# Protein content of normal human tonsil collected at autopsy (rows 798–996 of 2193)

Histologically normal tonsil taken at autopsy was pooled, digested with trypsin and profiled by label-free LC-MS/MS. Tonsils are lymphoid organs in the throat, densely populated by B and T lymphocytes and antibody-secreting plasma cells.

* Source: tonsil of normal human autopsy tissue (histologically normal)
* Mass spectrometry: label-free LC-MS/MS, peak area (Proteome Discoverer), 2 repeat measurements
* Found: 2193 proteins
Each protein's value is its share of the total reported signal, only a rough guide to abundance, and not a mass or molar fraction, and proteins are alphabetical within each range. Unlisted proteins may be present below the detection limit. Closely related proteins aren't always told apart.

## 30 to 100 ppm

| symbol | description |
| --- | --- |
| AARS1 | Alanine--tRNA ligase, cytoplasmic |
| ACLY | ATP-citrate synthase |
| ACTR1B | Beta-centractin |
| AGL | Glycogen debranching enzyme |
| AHSA1 | Activator of 90 kDa heat shock protein ATPase homolog 1 |
| AIMP2 | Aminoacyl tRNA synthase complex-interacting multifunctional protein 2 |
| AK1 | Adenylate kinase isoenzyme 1 |
| ALAD | Delta-aminolevulinic acid dehydratase |
| ALDH3A2 | Aldehyde dehydrogenase family 3 member A2 |
| ANP32E | Acidic leucine-rich nuclear phosphoprotein 32 family member E |
| ANXA7 | Annexin A7 |
| APEH | Acylamino-acid-releasing enzyme |
| APMAP | Adipocyte plasma membrane-associated protein |
| APOL1 | Apolipoprotein L1 |
| ARCN1 | Coatomer subunit delta |
| ARHGAP1 | Rho GTPase-activating protein 1 |
| ARHGEF1 | Rho guanine nucleotide exchange factor 1 |
| ARPC3 | Actin-related protein 2/3 complex subunit 3 |
| ATP12A | Potassium-transporting ATPase alpha chain 2 |
| ATP1B3 | Sodium/potassium-transporting ATPase subunit beta-3 |
| ATP6V1B2 | V-type proton ATPase subunit B, brain isoform |
| BANF1 | Barrier-to-autointegration factor |
| BAX | Apoptosis regulator BAX |
| BUB3 | Mitotic checkpoint protein BUB3 |
| C1QA | Complement C1q subcomponent subunit A |
| C1QBP | Complement component 1 Q subcomponent-binding protein, mitochondrial |
| C5 | Complement C5 |
| C6 | Complement component C6 |
| C7 | Complement component C7 |
| CACYBP | Calcyclin-binding protein |
| CAP2 | Adenylyl cyclase-associated protein 2 |
| CASQ2 | Calsequestrin-2 |
| CCAR2 | Cell cycle and apoptosis regulator protein 2 |
| CD47 | Leukocyte surface antigen CD47 |
| CDC37 | Hsp90 co-chaperone Cdc37 |
| CFHR1 | Complement factor H-related protein 1 |
| CFI | Complement factor I |
| CMA1 | Chymase |
| CMPK1 | UMP-CMP kinase |
| COL18A1 | Collagen alpha-1(XVIII) chain |
| COPB1 | Coatomer subunit beta |
| COPG1 | Coatomer subunit gamma-1 |
| COPS3 | COP9 signalosome complex subunit 3 |
| COX6B1 | Cytochrome c oxidase subunit 6B1 |
| COX7C | Cytochrome c oxidase subunit 7C, mitochondrial |
| CPNE1 | Copine-1 |
| CPNE2 | Copine-2 |
| CPNE4 | Copine-4 |
| CPNE5 | Copine-5 |
| CPNE6 | Copine-6 |
| CPNE7 | Copine-7 |
| CPNE8 | Copine-8 |
| CPNE9 | Copine-9 |
| CRNN | Cornulin |
| CSE1L | Exportin-2 |
| DAD1 | Dolichyl-diphosphooligosaccharide--protein glycosyltransferase subunit DAD1 |
| DCPS | m7GpppX diphosphatase |
| DCTN2 | Dynactin subunit 2 |
| DDT | D-dopachrome decarboxylase |
| DDX1 | ATP-dependent RNA helicase DDX1 |
| DDX3X | ATP-dependent RNA helicase DDX3X |
| DGLUCY | D-glutamate cyclase, mitochondrial |
| DST | Dystonin |
| DUT | Deoxyuridine 5'-triphosphate nucleotidohydrolase, mitochondrial |
| EFTUD2 | 116 kDa U5 small nuclear ribonucleoprotein component |
| EHD1 | EH domain-containing protein 1 |
| EHD3 | EH domain-containing protein 3 |
| EIF3A | Eukaryotic translation initiation factor 3 subunit A |
| EIF3B | Eukaryotic translation initiation factor 3 subunit B |
| EIF3C | Eukaryotic translation initiation factor 3 subunit C |
| EIF5 | Eukaryotic translation initiation factor 5 |
| EML2 | Echinoderm microtubule-associated protein-like 2 |
| ERP29 | Endoplasmic reticulum resident protein 29 |
| ETHE1 | Persulfide dioxygenase ETHE1, mitochondrial |
| F12 | Coagulation factor XII |
| FAHD1 | Oxaloacetate tautomerase FAHD1, mitochondrial |
| FASN | Fatty acid synthase |
| FKBP2 | Peptidyl-prolyl cis-trans isomerase FKBP2 |
| GATD3B | Glutamine amidotransferase-like class 1 domain-containing protein 3B, mitochondrial |
| GBE1 | 1,4-alpha-glucan-branching enzyme |
| GIMAP4 | GTPase IMAP family member 4 |
| GLRX | Glutaredoxin-1 |
| GMFB | Glia maturation factor beta |
| GMFG | Glia maturation factor gamma |
| GPX3 | Glutathione peroxidase 3 |
| GPX4 | Phospholipid hydroperoxide glutathione peroxidase GPX4 |
| H1-0 | Histone H1.0 |
| HARS1 | Histidine--tRNA ligase, cytoplasmic |
| HCLS1 | Hematopoietic lineage cell-specific protein |
| HDHD2 | Haloacid dehalogenase-like hydrolase domain-containing protein 2 |
| HEBP1 | Heme-binding protein 1 |
| HK1 | Hexokinase-1 |
| HLA-A | HLA class I histocompatibility antigen, A alpha chain |
| HLA-DPB1 | HLA class II histocompatibility antigen, DP beta 1 chain |
| HLA-DRB1 | HLA class II histocompatibility antigen, DRB1 beta chain |
| HNRNPUL1 | Heterogeneous nuclear ribonucleoprotein U-like protein 1 |
| HSD17B12 | Very-long-chain 3-oxoacyl-CoA reductase |
| HSDL2 | Hydroxysteroid dehydrogenase-like protein 2 |
| HSPH1 | Heat shock protein 105 kDa |
| HYOU1 | Hypoxia up-regulated protein 1 |
| IGHV1-18 | Immunoglobulin heavy variable 1-18 |
| IGHV1-2 | Immunoglobulin heavy variable 1-2 |
| IGHV1-3 | Immunoglobulin heavy variable 1-3 |
| IGHV4-59 | Immunoglobulin heavy variable 4-59 |
| IGLV1-47 | Immunoglobulin lambda variable 1-47 |
| IL1RN | Interleukin-1 receptor antagonist protein |
| IMMT | MICOS complex subunit MIC60 |
| IMPA1 | Inositol monophosphatase 1 |
| KLHL41 | Kelch-like protein 41 |
| KRT19 | Keratin, type I cytoskeletal 19 |
| KRT23 | Keratin, type I cytoskeletal 23 |
| KRT33A | Keratin, type I cuticular Ha3-I |
| KRT34 | Keratin, type I cuticular Ha4 |
| LAMP1 | Lysosome-associated membrane glycoprotein 1 |
| LGALS3BP | Galectin-3-binding protein |
| LSM8 | U6 snRNA-associated Sm-like protein LSm8 |
| LYPLA1 | Acyl-protein thioesterase 1 |
| MACROH2A2 | Core histone macro-H2A.2 |
| MAPK1 | Mitogen-activated protein kinase 1 |
| MAPK3 | Mitogen-activated protein kinase 3 |
| MAT1A | S-adenosylmethionine synthase isoform type-1 |
| MAT2A | S-adenosylmethionine synthase isoform type-2 |
| MGST3 | Glutathione S-transferase 3, mitochondrial |
| MOB1B | MOB kinase activator 1B |
| MRC2 | C-type mannose receptor 2 |
| MVP | Major vault protein |
| MYOM1 | Myomesin-1 |
| NDUFA4 | Cytochrome c oxidase subunit NDUFA4 |
| NDUFS3 | NADH dehydrogenase [ubiquinone] iron-sulfur protein 3, mitochondrial |
| NDUFV2 | NADH dehydrogenase [ubiquinone] flavoprotein 2, mitochondrial |
| NECAP1 | Adaptin ear-binding coat-associated protein 1 |
| NHERF1 | Na(+)/H(+) exchange regulatory cofactor NHE-RF1 |
| NIBAN2 | Protein Niban 2 |
| NONO | Non-POU domain-containing octamer-binding protein |
| NUCB1 | Nucleobindin-1 |
| NUDT21 | Cleavage and polyadenylation specificity factor subunit 5 |
| OGDH | 2-oxoglutarate dehydrogenase complex component E1 |
| PABPC4 | Polyadenylate-binding protein 4 |
| PCMT1 | Protein-L-isoaspartate(D-aspartate) O-methyltransferase |
| PCYOX1 | Prenylcysteine oxidase 1 |
| PDAP1 | 28 kDa heat- and acid-stable phosphoprotein |
| PDXK | Pyridoxal kinase |
| PEA15 | Astrocytic phosphoprotein PEA-15 |
| PGM1 | Phosphoglucomutase-1 |
| PLPBP | Pyridoxal phosphate homeostasis protein |
| PPP2R1B | Serine/threonine-protein phosphatase 2A 65 kDa regulatory subunit A beta isoform |
| PREP | Prolyl endopeptidase |
| PSMA2 | Proteasome subunit alpha type-2 |
| PSMA3 | Proteasome subunit alpha type-3 |
| PSMB4 | Proteasome subunit beta type-4 |
| PSMB9 | Proteasome subunit beta type-9 |
| PSMD2 | 26S proteasome non-ATPase regulatory subunit 2 |
| PSPC1 | Paraspeckle component 1 |
| PTBP1 | Polypyrimidine tract-binding protein 1 |
| PTGR1 | Prostaglandin reductase 1 |
| PTMA | Prothymosin alpha |
| RAB2B | Ras-related protein Rab-2B |
| RAB5B | Ras-related protein Rab-5B |
| RAB5C | Ras-related protein Rab-5C |
| RAP1BL | Ras-related protein Rap-1b-like protein |
| RPA1 | Replication protein A 70 kDa DNA-binding subunit |
| RPL18A | Large ribosomal subunit protein eL20 |
| RPL23 | Large ribosomal subunit protein uL14 |
| RPL34 | Large ribosomal subunit protein eL34 |
| RPL36 | Large ribosomal subunit protein eL36 |
| RPL9 | Large ribosomal subunit protein uL6 |
| RPS23 | Small ribosomal subunit protein uS12 |
| RTCB | RNA-splicing ligase RtcB homolog |
| SAR1A | Small COPII coat GTPase SAR1A |
| SAR1B | Small COPII coat GTPase SAR1B |
| SDHA | Succinate dehydrogenase [ubiquinone] flavoprotein subunit, mitochondrial |
| SDHB | Succinate dehydrogenase [ubiquinone] iron-sulfur subunit, mitochondrial |
| SEC23B | Protein transport protein Sec23B |
| SELENOF | Selenoprotein F |
| SERPINA6 | Corticosteroid-binding globulin |
| SLC2A1 | Solute carrier family 2, facilitated glucose transporter member 1 |
| SLC3A2 | Amino acid transporter heavy chain SLC3A2 |
| SNRPD2 | Small nuclear ribonucleoprotein Sm D2 |
| SOD2 | Superoxide dismutase [Mn], mitochondrial |
| SPTA1 | Spectrin alpha chain, erythrocytic 1 |
| SRI | Sorcin |
| SRP9 | Signal recognition particle 9 kDa protein |
| SRSF2 | Serine/arginine-rich splicing factor 2 |
| STAT3 | Signal transducer and activator of transcription 3 |
| STOM | Stomatin |
| SUB1 | Activated RNA polymerase II transcriptional coactivator p15 |
| TACSTD2 | Tumor-associated calcium signal transducer 2 |
| TBCA | Tubulin-specific chaperone A |
| TCP1 | T-complex protein 1 subunit alpha |
| TGM2 | Protein-glutamine gamma-glutamyltransferase 2 |
| TMED9 | Transmembrane emp24 domain-containing protein 9 |
| TPD52 | Tumor protein D52 |
| TPP1 | Tripeptidyl-peptidase 1 |
| TRA2A | Transformer-2 protein homolog alpha |
| USP5 | Ubiquitin carboxyl-terminal hydrolase 5 |
| VPS35 | Vacuolar protein sorting-associated protein 35 |
| VWF | von Willebrand factor |
| XPO1 | Exportin-1 |
| YBX3 | Y-box-binding protein 3 |